Title: Paip1 Polyadenylate-binding protein-interacting protein 1, Mus musculus [Q8VE62] (entries 1 to 152 of 304)

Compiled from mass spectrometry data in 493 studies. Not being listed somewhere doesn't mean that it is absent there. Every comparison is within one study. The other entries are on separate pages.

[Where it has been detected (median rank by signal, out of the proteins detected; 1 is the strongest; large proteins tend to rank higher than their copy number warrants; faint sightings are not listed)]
MIN6 cells [rank 710 of 8300 (1 study)]
germinal vesicle oocytes [rank 520 of 3800 (2 studies, 400 to 640)]
1-cell embryo [rank 470 of 2000 (2 studies, 330 to 610)]
cardiac outflow tract [rank 870 of 6200 (1 study)]
oocytes [rank 510 of 2000 (7 studies, 330 to 1600)]
2-cell embryo [rank 550 of 1800 (2 studies, 470 to 640)]
full-grown oocytes [rank 760 of 3200 (2 studies, 460 to 1100)]
mini-oocytes [rank 1100 of 6000 (1 study)]
round spermatids [rank 1100 of 6100 (2 studies, 830 to 1300)]
MII oocytes [rank 860 of 3800 (4 studies, 400 to 1900)]
embryonic cerebral cortex [rank 1100 of 6200 (2 studies, 1000 to 1200)]
neuroblastoma tumor [rank 1400 of 8200 (2 studies, 1300 to 1400)]
metaphase II oocytes [rank 640 of 1600 (1 study)]
midbrain [rank 1200 of 5100 (1 study)]
neocortex [rank 1200 of 5100 (1 study)]
testis [rank 1200 of 5500 (8 studies, middle half 1000 to 1600)]
lung adenocarcinoma cells [rank 1200 of 5500 (1 study)]
intestine [rank 1500 of 7800 (2 studies, 850 to 2100)]
4-cell embryo [rank 740 of 1700 (4 studies, 610 to 2300)]
lens fiber cells [rank 900 of 2300 (1 study)]
pancreatic epithelial cells [rank 1400 of 5400 (1 study)]
calvarial osteoblasts [rank 1300 of 4800 (1 study)]
nucleus accumbens [rank 1500 of 5400 (1 study)]
cortico-hippocampal neurons [rank 1200 of 3800 (1 study)]
8-cell embryo [rank 870 of 1900 (4 studies, 680 to 2800)]
cortex [rank 1500 of 5400 (2 studies, 1200 to 1800)]
bEnd.3 cells [rank 1500 of 5300 (2 studies, 1300 to 1700)]
embryo [rank 1500 of 5400 (2 studies, 950 to 2100)]
morula [rank 1000 of 2400 (4 studies, 520 to 3000)]
hepatoma cells [rank 1900 of 8600 (1 study)]
oocytes and preimplantation embryos [rank 1100 of 2600 (1 study)]
retina [rank 1400 of 4600 (8 studies, middle half 1300 to 1700)]
forebrain excitatory neurons [rank 1500 of 4700 (1 study)]
skin [rank 1600 of 5500 (2 studies, 1400 to 1800)]
NIH-3T3 cells [rank 1800 of 6800 (3 studies, 1700 to 2500)]
neural retina [rank 1700 of 6200 (2 studies, 1000 to 2500)]
late 1-cell embryo [rank 1600 of 5200 (2 studies, 1100 to 2100)]
thymus [rank 2000 of 7800 (3 studies, 1800 to 2400)]
spinal cord stem cell cultures [rank 1600 of 4900 (1 study)]
inhibitory forebrain neurons [rank 1400 of 3800 (1 study)]
Neuro-2a cells [rank 1900 of 6900 (3 studies, 1800 to 2800)]
head [rank 1800 of 5800 (1 study)]
nucleus pulposus [rank 1500 of 4300 (1 study)]
primary myoblasts [rank 1800 of 6000 (1 study)]
somites [rank 2000 of 7500 (1 study)]
colon [rank 2100 of 8200 (4 studies, 1600 to 2600)]
spermatocytes [rank 2000 of 7000 (1 study)]
lung fibroblasts [rank 2000 of 7100 (1 study)]
cerebellum [rank 1900 of 6300 (6 studies, 930 to 2700)]
cultured microglia [rank 2000 of 7000 (1 study)]
posterior presomitic mesoderm [rank 2100 of 7400 (1 study)]
hippocampal neurons [rank 2100 of 7300 (2 studies, 1500 to 2600)]
hypothalamus [rank 1900 of 6200 (6 studies, 1300 to 2800)]
Hoxb8 progenitor cells [rank 1700 of 4800 (1 study)]
microglia [rank 1900 of 6100 (8 studies, middle half 1800 to 2100)]
tenocytes [rank 1900 of 6200 (1 study)]
anterior presomitic mesoderm [rank 2100 of 7500 (1 study)]
cortical neurons [rank 1800 of 5200 (8 studies, middle half 1600 to 1900)]
small intestine [rank 1900 of 6000 (2 studies, 1500 to 2400)]
gonadal white adipocytes [rank 2200 of 7600 (1 study)]
B16 cells [rank 1900 of 5600 (1 study)]
cerebral cortex [rank 1700 of 4800 (14 studies, middle half 1300 to 2400)]
hippocampus [rank 1700 of 4800 (31 studies, middle half 1400 to 2300)]
podocytes [rank 2200 of 7400 (1 study)]
late 2-cell embryo [rank 1800 of 5200 (2 studies, 1400 to 2200)]
cortical neurons (Mus musculus with West Nile virus) [rank 1800 of 4800 (1 study)]
embryonic fibroblasts [rank 2000 of 5900 (22 studies, middle half 1700 to 2600)]
alveolar type 2 cells [rank 1600 of 3700 (1 study)]
C2C12 myotubes [rank 1600 of 3700 (4 studies, 1000 to 2200)]
muscle stem cells [rank 2000 of 5900 (2 studies, 860 to 3100)]
neural progenitor cells [rank 1300 of 2400 (3 studies, 540 to 1900)]
embryo head [rank 2300 of 7400 (1 study)]
brain [rank 2000 of 5800 (33 studies, middle half 1800 to 2500)]
lung [rank 2100 of 6300 (15 studies, middle half 1800 to 2400)]
skeletal muscle [rank 1600 of 3800 (7 studies, 1100 to 2100)]
NSC-34 cells [rank 2100 of 6300 (1 study)]
thalamus [rank 2500 of 8800 (1 study)]
peritoneal macrophages [rank 2300 of 6800 (1 study)]
quadriceps muscle [rank 1800 of 4200 (2 studies, 1100 to 2500)]
forearm bone [rank 2200 of 6400 (1 study)]
striatum [rank 2100 of 5700 (7 studies, 1300 to 3000)]
immortalized bone marrow-derived macrophages [rank 2000 of 5100 (3 studies, 1800 to 3500)]
Hepa 1-6 cells [rank 2400 of 7800 (1 study)]
spinal cord [rank 1600 of 3400 (4 studies, 1200 to 2100)]
olfactory bulb [rank 1900 of 4800 (2 studies, 1800 to 2100)]
pancreatic cancer cells [rank 2400 of 7100 (1 study)]
corpus callosum [rank 2000 of 5100 (2 studies, 1600 to 2400)]
ovary [rank 2300 of 6900 (2 studies, 2300 to 2400)]
cultured hippocampal neurons [rank 1900 of 4400 (1 study)]
spleen [rank 2500 of 8100 (7 studies, 1300 to 3300)]
cortical cultures (Mus musculus with Human alphaherpesvirus 1) [rank 1800 of 4100 (1 study)]
activated CD4+ T cells [rank 1900 of 4600 (2 studies, 1200 to 2600)]
tibialis anterior muscle [rank 1500 of 3000 (1 study)]
hepatocytes [rank 2200 of 5800 (4 studies, 1000 to 3800)]
soleus muscle [rank 2000 of 4900 (4 studies, 1700 to 2600)]
gastrocnemius muscle [rank 1800 of 4100 (3 studies, 1500 to 1900)]
tail tendon [rank 1400 of 2300 (1 study)]
lens [rank 1600 of 3100 (2 studies, 1400 to 1800)]
fibroblasts [rank 2300 of 6400 (2 studies, 2300 to 2400)]
femur [rank 2300 of 6200 (1 study)]
jejunum [rank 2200 of 5400 (3 studies, 1600 to 2400)]
stomach [rank 2600 of 7700 (3 studies, 1900 to 3100)]
small cell lung cancer cells [rank 2200 of 5700 (1 study)]
C2C12 cells [rank 2500 of 7200 (1 study)]
AML12 cells [rank 1900 of 4100 (3 studies, 1800 to 2200)]
Paneth cells [rank 2000 of 4600 (1 study)]
reprogrammed hepatocytes [rank 1900 of 3800 (1 study)]
preosteoclasts [rank 2200 of 5600 (1 study)]
sciatic nerve [rank 2200 of 5500 (6 studies, 1600 to 2800)]
epididymal white adipose tissue [rank 2500 of 6700 (2 studies, 2300 to 2600)]
brainstem [rank 2100 of 5000 (2 studies, 1800 to 2500)]
cortical cultures [rank 2000 of 4200 (1 study)]
iKras PDAC cells [rank 2200 of 5100 (1 study)]
dorsal root ganglion [rank 2900 of 8800 (2 studies, 2700 to 3000)]
GT1-7 cells [rank 1900 of 3700 (1 study)]
left ventricle [rank 2100 of 4800 (3 studies, 1900 to 2300)]
NCU10K cells [rank 1900 of 3600 (1 study)]
kidney [rank 2400 of 5900 (14 studies, middle half 2100 to 2600)]
bone marrow-derived macrophages [rank 2500 of 6300 (6 studies, 1800 to 4200)]
MPC3 cells [rank 1600 of 2500 (1 study)]
frontal cortex [rank 2300 of 5400 (2 studies, 1900 to 2600)]
cortical GFP-negative cells [rank 2100 of 4700 (1 study)]
blastocyst [rank 2000 of 4200 (1 study)]
BV-2 cells [rank 2600 of 7100 (2 studies, 1400 to 3800)]
retinal progenitor cells [rank 2200 of 4700 (1 study)]
Hoxb8-derived neutrophils [rank 2000 of 3900 (1 study)]
liver [rank 2400 of 5600 (55 studies, middle half 2000 to 2700)]
MEF cells [rank 2300 of 5100 (1 study)]
astrocytes [rank 2600 of 6800 (2 studies, 1900 to 3400)]
calvaria [rank 2200 of 4600 (1 study)]
heart [rank 2200 of 4500 (18 studies, middle half 2000 to 2600)]
LLC cells [rank 2400 of 5500 (1 study)]
paw skin [rank 2700 of 6900 (2 studies, 2300 to 3200)]
forebrain [rank 2800 of 7600 (1 study)]
kidney glomerulus [rank 3100 of 8800 (1 study)]
pelvis [rank 2600 of 6100 (1 study)]
blood plasma [rank 1600 of 2400 (1 study)]
cortical astrocytes [rank 2700 of 6500 (1 study)]
primary hepatocytes [rank 2300 of 4900 (2 studies, 1800 to 2900)]
neural stem cells [rank 2100 of 4000 (3 studies, 720 to 2100)]
right ventricle [rank 2400 of 4900 (3 studies, 2200 to 3300)]
Paneth cells (Mus musculus with Salmonella enterica) [rank 2300 of 4600 (1 study)]
large intestine [rank 2900 of 7300 (1 study)]
ileum [rank 2600 of 6100 (1 study)]
muscle [rank 2000 of 3500 (1 study)]
mammary tumor cells [rank 1800 of 2700 (1 study)]
lung tumor [rank 2400 of 5000 (2 studies, 2200 to 2600)]
brown adipose tissue [rank 2700 of 6000 (5 studies, 2600 to 5100)]
pericytes [rank 2500 of 5000 (1 study)]
pancreatic islets [rank 3000 of 7200 (4 studies, 1800 to 4500)]
macrophages [rank 2600 of 5500 (2 studies, 2200 to 3000)]
prefrontal cortex [rank 2600 of 5600 (4 studies, 2200 to 2800)]